## Neurospora crassa NCU03130 (Uncharacterized protein) [Q7SFW5]

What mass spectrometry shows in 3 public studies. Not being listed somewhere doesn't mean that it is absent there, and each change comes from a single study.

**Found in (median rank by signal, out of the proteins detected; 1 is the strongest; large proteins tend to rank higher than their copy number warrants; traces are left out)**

* mycelium	rank 1100 of 3600 (1 study)
* conidia	rank 1400 of 3600 (1 study)
* cultured cells	rank 1600 of 3200 (2 studies, 1400 to 1800)